## Ras-related GTP-binding protein (RRAGA) in Sus scrofa

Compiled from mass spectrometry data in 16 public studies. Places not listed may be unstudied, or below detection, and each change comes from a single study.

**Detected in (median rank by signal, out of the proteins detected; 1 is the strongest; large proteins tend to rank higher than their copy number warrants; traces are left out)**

  kidney; rank 1300 of 3300 (1 study)
  pituitary gland; rank 1900 of 6400 (1 study)
  skeletal muscle; rank 1300 of 3000 (1 study)
  caudate nucleus; rank 1800 of 5100 (1 study)
  lung; rank 2100 of 6100 (1 study)
  oocytes; rank 1200 of 1700 (1 study)
  longissimus dorsi muscle; rank 2200 of 5100 (1 study)
  heart left ventricle; rank 1900 of 3500 (1 study)
  endometrium; rank 2500 of 5100 (1 study)
  pancreatic ductal organoids; rank 3300 of 8300 (1 study)
  duodenum; rank 2300 of 3500 (1 study)
  pancreas; rank 3200 of 6500 (2 studies, 2800 to 3700)
  cerebral cortex; rank 2900 of 4600 (1 study)
  anterior pituitary cells; rank 3600 of 6400 (1 study)
  granulosa cells; rank 2900 of 4300 (1 study)
  right atrium; rank 3300 of 5200 (1 study)
  left atrium; rank 3600 of 5200 (1 study)